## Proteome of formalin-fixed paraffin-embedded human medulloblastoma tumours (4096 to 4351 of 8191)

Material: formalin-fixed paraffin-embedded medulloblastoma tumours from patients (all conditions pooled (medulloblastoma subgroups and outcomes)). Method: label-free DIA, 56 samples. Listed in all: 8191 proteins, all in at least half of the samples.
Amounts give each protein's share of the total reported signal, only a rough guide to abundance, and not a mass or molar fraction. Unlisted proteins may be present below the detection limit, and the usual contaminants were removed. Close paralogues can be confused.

| rank | gene | description | share (ppm) | found in |
| --- | --- | --- | --- | --- |
| 4096 | FIS1 | Mitochondrial fission 1 protein | 30 | 54/56 |
| 4097 | EHD3 | EH domain-containing protein 3 | 30 | 55/56 |
| 4098 | BLOC1S1 | Biogenesis of lysosome-related organelles complex 1 subunit 1 | 30 | 49/56 |
| 4099 | TTF2 | Transcription termination factor 2 | 30 | 46/56 |
| 4100 | NEIL2 | Endonuclease 8-like 2 | 30 | 55/56 |
| 4101 | VPS37B | Vacuolar protein sorting-associated protein 37B | 30 | 55/56 |
| 4102 | HSPA12B | Heat shock 70 kDa protein 12B | 30 | 56/56 |
| 4103 | TBC1D23 | TBC1 domain family member 23 | 30 | 56/56 |
| 4104 | PCF11 | Pre-mRNA cleavage complex 2 protein Pcf11 | 30 | 56/56 |
| 4105 | PALD1 | Paladin | 30 | 56/56 |
| 4106 | STAT5B | Signal transducer and activator of transcription 5B | 30 | 52/56 |
| 4107 | RRP8 | Ribosomal RNA-processing protein 8 | 30 | 56/56 |
| 4108 | ARFIP2 | Arfaptin-2 | 30 | 56/56 |
| 4109 | CASKIN2 | Caskin-2 | 30 | 56/56 |
| 4110 | GIPC1 | PDZ domain-containing protein GIPC1 | 30 | 56/56 |
| 4111 | SPOUT1 | 28S rRNA (uridine-N(3))-methyltransferase | 30 | 56/56 |
| 4112 | TRMT2A | tRNA (uracil-5-)-methyltransferase homolog A | 30 | 55/56 |
| 4113 | MSANTD2 | Myb/SANT-like DNA-binding domain-containing protein 2 | 30 | 55/56 |
| 4114 | CENPB | Major centromere autoantigen B | 30 | 56/56 |
| 4115 | ACAA1 | 3-ketoacyl-CoA thiolase, peroxisomal | 30 | 56/56 |
| 4116 | PFKFB2 | 6-phosphofructo-2-kinase/fructose-2,6-bisphosphatase 2 | 29 | 52/56 |
| 4117 | YTHDC2 | 3'-5' RNA helicase YTHDC2 | 29 | 56/56 |
| 4118 | CDK2 | Cyclin-dependent kinase 2 | 29 | 55/56 |
| 4119 | SNX17 | Sorting nexin-17 | 29 | 56/56 |
| 4120 | ACBD3 | Golgi resident protein GCP60 | 29 | 56/56 |
| 4121 | AGA | N(4)-(beta-N-acetylglucosaminyl)-L-asparaginase | 29 | 37/56 |
| 4122 | BRD2 | Bromodomain-containing protein 2 | 29 | 55/56 |
| 4123 | UBXN4 | UBX domain-containing protein 4 | 29 | 55/56 |
| 4124 | MGP | Matrix Gla protein | 29 | 43/56 |
| 4125 | ATP6V1G2 | V-type proton ATPase subunit G 2 | 29 | 55/56 |
| 4126 | HS6ST1 | Heparan-sulfate 6-O-sulfotransferase 1 | 29 | 53/56 |
| 4127 | TRMT5 | tRNA (guanine(37)-N(1))-methyltransferase | 29 | 56/56 |
| 4128 | XPO4 | Exportin-4 | 29 | 56/56 |
| 4129 | UBE2A | Ubiquitin-conjugating enzyme E2 A | 29 | 55/56 |
| 4130 | NMRAL1 | NmrA-like family domain-containing protein 1 | 29 | 49/56 |
| 4131 | LIMS1 | LIM and senescent cell antigen-like-containing domain protein 1 | 29 | 54/56 |
| 4132 | CLCN7 | H(+)/Cl(-) exchange transporter 7 | 29 | 56/56 |
| 4133 | HSD17B11 | Estradiol 17-beta-dehydrogenase 11 | 29 | 55/56 |
| 4134 | SCLY | Selenocysteine lyase | 29 | 56/56 |
| 4135 | NCALD | Neurocalcin-delta | 29 | 31/56 |
| 4136 | DDX51 | ATP-dependent RNA helicase DDX51 | 29 | 56/56 |
| 4137 | BNIP1 | Vesicle transport protein SEC20 | 29 | 56/56 |
| 4138 | ACBD6 | Acyl-CoA-binding domain-containing protein 6 | 29 | 56/56 |
| 4139 | RUSF1 | RUS family member 1 | 29 | 56/56 |
| 4140 | GRIA2 | Glutamate receptor 2 | 29 | 48/56 |
| 4141 | LSM2 | U6 snRNA-associated Sm-like protein LSm2 | 29 | 54/56 |
| 4142 | PARS2 | Probable proline--tRNA ligase, mitochondrial | 29 | 56/56 |
| 4143 | MANF | Mesencephalic astrocyte-derived neurotrophic factor | 29 | 56/56 |
| 4144 | KDM1B | Lysine-specific histone demethylase 2 | 29 | 56/56 |
| 4145 | PLEKHO2 | Pleckstrin homology domain-containing family O member 2 | 29 | 55/56 |
| 4146 | CRTAC1 | Cartilage acidic protein 1 | 29 | 53/56 |
| 4147 | MAPK10 | Mitogen-activated protein kinase 10 | 29 | 52/56 |
| 4148 | PXK | PX domain-containing protein kinase-like protein | 29 | 49/56 |
| 4149 | ZMYND11 | Zinc finger MYND domain-containing protein 11 | 29 | 55/56 |
| 4150 | AUP1 | Lipid droplet-regulating VLDL assembly factor AUP1 | 29 | 56/56 |
| 4151 | ITGAM | Integrin alpha-M | 29 | 53/56 |
| 4152 | SBF2 | Myotubularin-related protein 13 | 29 | 56/56 |
| 4153 | GINS3 | DNA replication complex GINS protein PSF3 | 29 | 54/56 |
| 4154 | STK4 | Serine/threonine-protein kinase 4 | 29 | 55/56 |
| 4155 | SH3GL3 | Endophilin-A3 | 29 | 43/56 |
| 4156 | RABEP2 | Rab GTPase-binding effector protein 2 | 29 | 56/56 |
| 4157 | AGPS | Alkyldihydroxyacetonephosphate synthase, peroxisomal | 29 | 56/56 |
| 4158 | VPS13A | Intermembrane lipid transfer protein VPS13A | 29 | 56/56 |
| 4159 | OPHN1 | Oligophrenin-1 | 29 | 53/56 |
| 4160 | MECR | Enoyl-[acyl-carrier-protein] reductase, mitochondrial | 29 | 55/56 |
| 4161 | AASS | Alpha-aminoadipic semialdehyde synthase, mitochondrial | 29 | 53/56 |
| 4162 | CIAO2A | Cytosolic iron-sulfur assembly component 2A | 29 | 56/56 |
| 4163 | RAF1 | RAF proto-oncogene serine/threonine-protein kinase | 29 | 55/56 |
| 4164 | EIF4EBP1 | Eukaryotic translation initiation factor 4E-binding protein 1 | 29 | 36/56 |
| 4165 | MSRA | Mitochondrial peptide methionine sulfoxide reductase | 29 | 56/56 |
| 4166 | TBC1D5 | TBC1 domain family member 5 | 29 | 55/56 |
| 4167 | GFM2 | Ribosome-releasing factor 2, mitochondrial | 29 | 56/56 |
| 4168 | CD2AP | CD2-associated protein | 29 | 56/56 |
| 4169 | CCNY | Cyclin-Y | 29 | 56/56 |
| 4170 | KPNA1 | Importin subunit alpha-5 | 29 | 56/56 |
| 4171 | MYO1D | Unconventional myosin-Id | 29 | 56/56 |
| 4172 | NKIRAS2 | NF-kappa-B inhibitor-interacting Ras-like protein 2 | 29 | 55/56 |
| 4173 | TRAPPC8 | Trafficking protein particle complex subunit 8 | 29 | 56/56 |
| 4174 | MRPL46 | Large ribosomal subunit protein mL46 | 29 | 41/56 |
| 4175 | RWDD4 | RWD domain-containing protein 4 | 29 | 53/56 |
| 4176 | CHD8 | Chromodomain-helicase-DNA-binding protein 8 | 29 | 55/56 |
| 4177 | CAMP | Cathelicidin antimicrobial peptide | 29 | 42/56 |
| 4178 | BLOC1S3 | Biogenesis of lysosome-related organelles complex 1 subunit 3 | 29 | 54/56 |
| 4179 | RBBP6 | E3 ubiquitin-protein ligase RBBP6 | 29 | 56/56 |
| 4180 | IPO13 | Importin-13 | 29 | 54/56 |
| 4181 | NCAPG2 | Condensin-2 complex subunit G2 | 29 | 54/56 |
| 4182 | RBP4 | Retinol-binding protein 4 | 29 | 54/56 |
| 4183 | TSEN34 | tRNA-splicing endonuclease subunit Sen34 | 29 | 55/56 |
| 4184 | CREBBP | CREB-binding protein | 29 | 56/56 |
| 4185 | OTULIN | Ubiquitin thioesterase otulin | 29 | 55/56 |
| 4186 | RGN | Regucalcin | 29 | 50/56 |
| 4187 | ATP2B2 | Plasma membrane calcium-transporting ATPase 2 | 29 | 53/56 |
| 4188 | DNAJB4 | DnaJ homolog subfamily B member 4 | 29 | 48/56 |
| 4189 | DPYS | Dihydropyrimidinase | 29 | 50/56 |
| 4190 | ZC3HC1 | Zinc finger C3HC-type protein 1 | 29 | 56/56 |
| 4191 | KIAA1191 | Putative monooxygenase p33MONOX | 29 | 56/56 |
| 4192 | EGLN1 | Egl nine homolog 1 | 29 | 55/56 |
| 4193 | FGD4 | FYVE, RhoGEF and PH domain-containing protein 4 | 29 | 55/56 |
| 4194 | ATG2B | Autophagy-related protein 2 homolog B | 29 | 55/56 |
| 4195 | ANO8 | Anoctamin-8 | 29 | 54/56 |
| 4196 | MAGI1 | Membrane-associated guanylate kinase, WW and PDZ domain-containing protein 1 | 29 | 56/56 |
| 4197 | CAMKK1 | Calcium/calmodulin-dependent protein kinase kinase 1 | 29 | 52/56 |
| 4198 | ATF7IP | Activating transcription factor 7-interacting protein 1 | 29 | 56/56 |
| 4199 | MIDEAS | Mitotic deacetylase-associated SANT domain protein | 29 | 54/56 |
| 4200 | PIK3R1 | Phosphatidylinositol 3-kinase regulatory subunit alpha | 29 | 56/56 |
| 4201 | ISLR2 | Immunoglobulin superfamily containing leucine-rich repeat protein 2 | 29 | 40/56 |
| 4202 | ZNF622 | Cytoplasmic 60S subunit biogenesis factor ZNF622 | 29 | 55/56 |
| 4203 | NDUFB1 | NADH dehydrogenase [ubiquinone] 1 beta subcomplex subunit 1 | 29 | 56/56 |
| 4204 | ZBTB10 | Zinc finger and BTB domain-containing protein 10 | 28 | 53/56 |
| 4205 | SMUG1 | Single-strand selective monofunctional uracil DNA glycosylase | 28 | 56/56 |
| 4206 | MT-ND4 | NADH-ubiquinone oxidoreductase chain 4 | 28 | 55/56 |
| 4207 | C4BPB | C4b-binding protein beta chain | 28 | 48/56 |
| 4208 | ITGB5 | Integrin beta-5 | 28 | 53/56 |
| 4209 | ZNF787 | Zinc finger protein 787 | 28 | 55/56 |
| 4210 | MINPP1 | Multiple inositol polyphosphate phosphatase 1 | 28 | 56/56 |
| 4211 | NUDT11 | Diphosphoinositol polyphosphate phosphohydrolase 3-beta | 28 | 51/56 |
| 4212 | MRPS31 | Small ribosomal subunit protein mS31 | 28 | 56/56 |
| 4213 | CYGB | Cytoglobin | 28 | 52/56 |
| 4214 | HCLS1 | Hematopoietic lineage cell-specific protein | 28 | 55/56 |
| 4215 | PIKFYVE | 1-phosphatidylinositol 3-phosphate 5-kinase | 28 | 55/56 |
| 4216 | NSUN5 | 28S rRNA (cytosine-C(5))-methyltransferase | 28 | 56/56 |
| 4217 | ZFAND1 | AN1-type zinc finger protein 1 | 28 | 44/56 |
| 4218 | OGFOD1 | Prolyl 3-hydroxylase OGFOD1 | 28 | 51/56 |
| 4219 | FADS2 | Acyl-CoA 6-desaturase | 28 | 52/56 |
| 4220 | MIEF1 | Mitochondrial dynamics protein MIEF1 | 28 | 56/56 |
| 4221 | ZNF428 | Zinc finger protein 428 | 28 | 38/56 |
| 4222 | MON1B | Vacuolar fusion protein MON1 homolog B | 28 | 54/56 |
| 4223 | MGLL | Monoglyceride lipase | 28 | 56/56 |
| 4224 | PPP1R14C | Protein phosphatase 1 regulatory subunit 14C | 28 | 45/56 |
| 4225 | TIMM8B | Mitochondrial import inner membrane translocase subunit Tim8 B | 28 | 53/56 |
| 4226 | ME1 | NADP-dependent malic enzyme | 28 | 55/56 |
| 4227 | NHERF2 | Na(+)/H(+) exchange regulatory cofactor NHE-RF2 | 28 | 56/56 |
| 4228 | FNTB | Protein farnesyltransferase subunit beta | 28 | 56/56 |
| 4229 | CLCN3 | H(+)/Cl(-) exchange transporter 3 | 28 | 56/56 |
| 4230 | KDM5A | Lysine-specific demethylase 5A | 28 | 55/56 |
| 4231 | NCOA1 | Nuclear receptor coactivator 1 | 28 | 55/56 |
| 4232 | PAXBP1 | PAX3- and PAX7-binding protein 1 | 28 | 54/56 |
| 4233 | PTPN2 | Tyrosine-protein phosphatase non-receptor type 2 | 28 | 56/56 |
| 4234 | NR2F2 | COUP transcription factor 2 | 28 | 53/56 |
| 4235 | ZBTB20 | Zinc finger and BTB domain-containing protein 20 | 28 | 54/56 |
| 4236 | BRAF | Serine/threonine-protein kinase B-raf | 28 | 51/56 |
| 4237 | TRUB1 | Pseudouridylate synthase TRUB1 | 28 | 55/56 |
| 4238 | POLA1 | DNA polymerase alpha catalytic subunit | 28 | 54/56 |
| 4239 | RBPJ | Recombining binding protein suppressor of hairless | 28 | 53/56 |
| 4240 | TOX4 | TOX high mobility group box family member 4 | 28 | 55/56 |
| 4241 | MACO1 | Macoilin | 28 | 56/56 |
| 4242 | DOP1B | Protein DOP1B | 28 | 54/56 |
| 4243 | OSBPL2 | Oxysterol-binding protein-related protein 2 | 28 | 56/56 |
| 4244 | NUMB | Protein numb homolog | 28 | 56/56 |
| 4245 | ZKSCAN1 | Zinc finger protein with KRAB and SCAN domains 1 | 28 | 55/56 |
| 4246 | SIN3B | Paired amphipathic helix protein Sin3b | 28 | 55/56 |
| 4247 | HEATR3 | HEAT repeat-containing protein 3 | 28 | 55/56 |
| 4248 | MPHOSPH8 | M-phase phosphoprotein 8 | 28 | 55/56 |
| 4249 | MAZ | Myc-associated zinc finger protein | 28 | 55/56 |
| 4250 | TBCK | TBC domain-containing protein kinase-like protein | 28 | 55/56 |
| 4251 | TES | Testin | 28 | 53/56 |
| 4252 | CBLL1 | E3 ubiquitin-protein ligase Hakai | 28 | 56/56 |
| 4253 | PKP4 | Plakophilin-4 | 28 | 56/56 |
| 4254 | ZNF800 | Zinc finger protein 800 | 28 | 54/56 |
| 4255 | HEXIM1 | Protein HEXIM1 | 28 | 55/56 |
| 4256 | METTL1 | tRNA (guanine-N(7)-)-methyltransferase | 28 | 53/56 |
| 4257 | PFDN4 | Prefoldin subunit 4 | 28 | 50/56 |
| 4258 | PATL1 | Protein PAT1 homolog 1 | 28 | 55/56 |
| 4259 | TRIP10 | Cdc42-interacting protein 4 | 28 | 53/56 |
| 4260 | MTX3 | Metaxin-3 | 28 | 56/56 |
| 4261 | PGM5 | Phosphoglucomutase-like protein 5 | 28 | 51/56 |
| 4262 | POP4 | Ribonuclease P protein subunit p29 | 28 | 56/56 |
| 4263 | RBM7 | RNA-binding protein 7 | 28 | 56/56 |
| 4264 | CCDC174 | Coiled-coil domain-containing protein 174 | 28 | 56/56 |
| 4265 | SCO1 | Protein SCO1 homolog, mitochondrial | 28 | 56/56 |
| 4266 | LEMD3 | Inner nuclear membrane protein Man1 | 28 | 56/56 |
| 4267 | XXYLT1 | Xyloside xylosyltransferase 1 | 28 | 56/56 |
| 4268 | CCDC93 | Coiled-coil domain-containing protein 93 | 28 | 56/56 |
| 4269 | HNMT | Histamine N-methyltransferase | 28 | 53/56 |
| 4270 | CWC27 | Spliceosome-associated protein CWC27 homolog | 28 | 41/56 |
| 4271 | HSBP1 | Heat shock factor-binding protein 1 | 28 | 40/56 |
| 4272 | TBL2 | Transducin beta-like protein 2 | 28 | 56/56 |
| 4273 | RAI1 | Retinoic acid-induced protein 1 | 28 | 56/56 |
| 4274 | PKN2 | Serine/threonine-protein kinase N2 | 28 | 55/56 |
| 4275 | AZU1 | Azurocidin | 28 | 36/56 |
| 4276 | MED20 | Mediator of RNA polymerase II transcription subunit 20 | 28 | 56/56 |
| 4277 | PCBP3 | Poly(rC)-binding protein 3 | 28 | 46/56 |
| 4278 | SERPINE2 | Glia-derived nexin | 28 | 52/56 |
| 4279 | ANKIB1 | Ankyrin repeat and IBR domain-containing protein 1 | 28 | 54/56 |
| 4280 | MSRB2 | Methionine-R-sulfoxide reductase B2, mitochondrial | 28 | 56/56 |
| 4281 | UBTD2 | Ubiquitin domain-containing protein 2 | 28 | 53/56 |
| 4282 | CIZ1 | Cip1-interacting zinc finger protein | 28 | 56/56 |
| 4283 | ORC3 | Origin recognition complex subunit 3 | 28 | 55/56 |
| 4284 | VPS50 | Syndetin | 28 | 56/56 |
| 4285 | GALM | Galactose mutarotase | 28 | 44/56 |
| 4286 | METAP1 | Methionine aminopeptidase 1 | 28 | 55/56 |
| 4287 | TRIQK | Triple QxxK/R motif-containing protein | 28 | 51/56 |
| 4288 | NEDD1 | Protein NEDD1 | 28 | 55/56 |
| 4289 | C1QTNF4 | Complement C1q tumor necrosis factor-related protein 4 | 28 | 40/56 |
| 4290 | PLCH2 | 1-phosphatidylinositol 4,5-bisphosphate phosphodiesterase eta-2 | 28 | 43/56 |
| 4291 | CLVS2 | Clavesin-2 | 28 | 45/56 |
| 4292 | DYSF | Dysferlin | 28 | 55/56 |
| 4293 | SMC6 | Structural maintenance of chromosomes protein 6 | 28 | 56/56 |
| 4294 | P3H1 | Prolyl 3-hydroxylase 1 | 28 | 53/56 |
| 4295 | TMCO1 | Calcium load-activated calcium channel | 28 | 40/56 |
| 4296 | ATL2 | Atlastin-2 | 28 | 54/56 |
| 4297 | WDR11 | WD repeat-containing protein 11 | 27 | 56/56 |
| 4298 | TMT1A | Thiol S-methyltransferase TMT1A | 27 | 55/56 |
| 4299 | IPO8 | Importin-8 | 27 | 55/56 |
| 4300 | MRPS11 | Small ribosomal subunit protein uS11m | 27 | 55/56 |
| 4301 | MBOAT2 | Membrane-bound glycerophospholipid O-acyltransferase 2 | 27 | 55/56 |
| 4302 | MEGF8 | Multiple epidermal growth factor-like domains protein 8 | 27 | 55/56 |
| 4303 | FKBP15 | FK506-binding protein 15 | 27 | 56/56 |
| 4304 | FRY | Protein furry homolog | 27 | 50/56 |
| 4305 | ARHGAP23 | Rho GTPase-activating protein 23 | 27 | 55/56 |
| 4306 | ARK2N | Protein ARK2N | 27 | 39/56 |
| 4307 | COLEC12 | Collectin-12 | 27 | 50/56 |
| 4308 | HS2ST1 | Heparan sulfate 2-O-sulfotransferase 1 | 27 | 42/56 |
| 4309 | DENND4C | DENN domain-containing protein 4C | 27 | 56/56 |
| 4310 | BCAT2 | Branched-chain-amino-acid aminotransferase, mitochondrial | 27 | 55/56 |
| 4311 | KAT7 | Histone acetyltransferase KAT7 | 27 | 56/56 |
| 4312 | C7 | Complement component C7 | 27 | 56/56 |
| 4313 | NECAP2 | Adaptin ear-binding coat-associated protein 2 | 27 | 54/56 |
| 4314 | SSBP3 | Single-stranded DNA-binding protein 3 | 27 | 55/56 |
| 4315 | F9 | Coagulation factor IX | 27 | 54/56 |
| 4316 | SYN2 | Synapsin-2 | 27 | 47/56 |
| 4317 | RUNDC3B | RUN domain-containing protein 3B | 27 | 44/56 |
| 4318 | MED6 | Mediator of RNA polymerase II transcription subunit 6 | 27 | 55/56 |
| 4319 | DIPK2A | Divergent protein kinase domain 2A | 27 | 54/56 |
| 4320 | TBRG4 | FAST kinase domain-containing protein 4 | 27 | 56/56 |
| 4321 | YTHDF3 | YTH domain-containing family protein 3 | 27 | 56/56 |
| 4322 | ZW10 | Centromere/kinetochore protein zw10 homolog | 27 | 56/56 |
| 4323 | PIP5K1A | Phosphatidylinositol 4-phosphate 5-kinase type-1 alpha | 27 | 38/56 |
| 4324 | CDH5 | Cadherin-5 | 27 | 56/56 |
| 4325 | CAST | Calpastatin | 27 | 56/56 |
| 4326 | RPAP3 | RNA polymerase II-associated protein 3 | 27 | 55/56 |
| 4327 | ISCA2 | Iron-sulfur cluster assembly 2 homolog, mitochondrial | 27 | 49/56 |
| 4328 | NNMT | Nicotinamide N-methyltransferase | 27 | 44/56 |
| 4329 | HTRA1 | Serine protease HTRA1 | 27 | 56/56 |
| 4330 | YME1L1 | ATP-dependent zinc metalloprotease YME1L1 | 27 | 55/56 |
| 4331 | NRBP1 | Nuclear receptor-binding protein | 27 | 56/56 |
| 4332 | LPCAT3 | Lysophospholipid acyltransferase 5 | 27 | 40/56 |
| 4333 | ECM1 | Extracellular matrix protein 1 | 27 | 54/56 |
| 4334 | NUDT9 | ADP-ribose pyrophosphatase, mitochondrial | 27 | 56/56 |
| 4335 | GPC6 | Glypican-6 | 27 | 47/56 |
| 4336 | CWC22 | Pre-mRNA-splicing factor CWC22 homolog | 27 | 56/56 |
| 4337 | FUCA1 | Tissue alpha-L-fucosidase | 27 | 55/56 |
| 4338 | NUDT1 | Oxidized purine nucleoside triphosphate hydrolase | 27 | 41/56 |
| 4339 | EHBP1 | EH domain-binding protein 1 | 27 | 55/56 |
| 4340 | TRIM25 | E3 ubiquitin/ISG15 ligase TRIM25 | 27 | 56/56 |
| 4341 | HYI | Putative hydroxypyruvate isomerase | 27 | 50/56 |
| 4342 | CCDC90B | Coiled-coil domain-containing protein 90B, mitochondrial | 27 | 55/56 |
| 4343 | GLDC | Glycine dehydrogenase (decarboxylating), mitochondrial | 27 | 45/56 |
| 4344 | CAAP1 | Caspase activity and apoptosis inhibitor 1 | 27 | 55/56 |
| 4345 | ZFTRAF1 | Zinc finger TRAF-type-containing protein 1 | 27 | 56/56 |
| 4346 | ALDH1L1 | Cytosolic 10-formyltetrahydrofolate dehydrogenase | 27 | 48/56 |
| 4347 | CCDC106 | Coiled-coil domain-containing protein 106 | 27 | 52/56 |
| 4348 | ZNF143 | Zinc finger protein 143 | 27 | 53/56 |
| 4349 | PHKA2 | Phosphorylase b kinase regulatory subunit alpha, liver isoform | 27 | 55/56 |
| 4350 | TARS3 | Threonine--tRNA ligase 2, cytoplasmic | 27 | 56/56 |
| 4351 | APBA2 | Amyloid-beta A4 precursor protein-binding family A member 2 | 27 | 54/56 |